MRPS22 Mitochondrial ribosomal protein S22, Sus scrofa [A0A287AD99]

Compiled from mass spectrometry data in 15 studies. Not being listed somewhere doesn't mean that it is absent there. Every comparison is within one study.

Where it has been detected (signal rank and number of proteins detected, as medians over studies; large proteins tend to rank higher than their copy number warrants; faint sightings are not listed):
- anterior pituitary cells; #730 of 6400 (1 study)
- pancreatic ductal organoids; #2000 of 8300 (1 study)
- granulosa cells; #1500 of 4300 (1 study)
- cecum; #1600 of 3500 (1 study)
- liver; #2000 of 5600 (1 study)
- pancreas; #2300 of 6500 (2 studies, 2200 to 2500)
- ileum; #1700 of 3300 (1 study)
- kidney; #1800 of 3300 (1 study)
- endometrium; #2400 of 5100 (1 study)
- peripheral blood mononuclear cells; #1800 of 2800 (1 study)
- longissimus dorsi muscle; #2500 of 5100 (1 study)
- skeletal muscle; #2100 of 3000 (1 study)
- jejunum; #2200 of 3500 (1 study)
- heart left ventricle; #2300 of 3500 (1 study)
- pituitary gland; #3100 of 6400 (1 study)
- proximal colon; #2400 of 3500 (1 study)
- lung; #4000 of 6100 (1 study)

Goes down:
- longissimus dorsi muscle of large-body Lijiang pigs | 6 months vs 0 months old, large-body Lijiang pigs | 2.1-fold (n=3)
- longissimus dorsi muscle of small-body Lijiang pigs | 6 months vs 0 months old, small-body Lijiang pigs | 3.4-fold (n=3)